## SERPINH1 – Serpin H1 in Felis catus

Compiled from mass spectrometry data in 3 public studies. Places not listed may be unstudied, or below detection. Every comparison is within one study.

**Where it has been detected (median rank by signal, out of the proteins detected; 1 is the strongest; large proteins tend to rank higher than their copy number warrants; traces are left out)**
* oocytes [#140 of 3200 (1 study)]
* renal cortex [#420 of 2600 (1 study)]
* renal medulla [#460 of 2400 (1 study)]
* connective tissue [#600 of 1800 (1 study)]